**GLYMA_10G069800 (Lysine--tRNA ligase) in Glycine max**

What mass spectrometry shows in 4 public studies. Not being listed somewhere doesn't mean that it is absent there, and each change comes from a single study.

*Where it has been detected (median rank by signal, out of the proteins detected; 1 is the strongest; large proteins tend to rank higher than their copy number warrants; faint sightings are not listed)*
* radicle: rank 540 of 3100 (1 study)
* root: rank 1300 of 5500 (1 study)
* leaf: rank 1300 of 4500 (2 studies, 1200 to 1500)